## CNGB1 (Cyclic nucleotide-gated channel beta-1) in Bos taurus

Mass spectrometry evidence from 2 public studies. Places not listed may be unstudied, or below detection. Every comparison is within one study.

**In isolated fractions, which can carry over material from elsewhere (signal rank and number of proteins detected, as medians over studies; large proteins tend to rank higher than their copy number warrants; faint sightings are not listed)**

- rod outer segments, membranes; no. 29 of 2900 (1 study)
- retinal rod outer segment discs, soluble fraction; no. 8 of 140 (1 study)
- retinal rod outer segment discs, membranes; no. 61 of 380 (1 study)